# SEC62 (Translocation protein SEC62) in Bos taurus

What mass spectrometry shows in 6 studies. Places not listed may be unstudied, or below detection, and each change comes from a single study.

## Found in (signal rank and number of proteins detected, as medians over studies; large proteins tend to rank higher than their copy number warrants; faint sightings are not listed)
- myoblasts — #1100 of 4800 (1 study)
- cumulus cells — #830 of 2100 (1 study)
- granulosa cells — #1800 of 4100 (1 study)
- testis — #2000 of 4400 (1 study)
- kidney — #2700 of 5200 (1 study)

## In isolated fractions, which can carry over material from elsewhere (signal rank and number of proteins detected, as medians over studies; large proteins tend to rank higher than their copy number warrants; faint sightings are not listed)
- rod outer segments, membranes — #480 of 2900 (1 study)